== kin-36 – Protein kinase domain-containing protein in Caenorhabditis elegans [A0A1I6CMA1] ==

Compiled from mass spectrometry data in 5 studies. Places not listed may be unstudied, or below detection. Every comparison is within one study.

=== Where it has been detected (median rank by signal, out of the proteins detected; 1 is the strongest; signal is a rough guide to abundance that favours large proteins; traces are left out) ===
• whole animal	rank 1800 of 5500 (2 studies, 1100 to 2500)
• whole organism	rank 2300 of 5200 (2 studies, 2000 to 2600)

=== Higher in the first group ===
• 200 µg/mL silica nanoparticles vs water mock control [whole 4-day-old adult Caenorhabditis elegans EG1285 unc-47p::GFP GABAergic reporter worms]: 4.8x (n=6)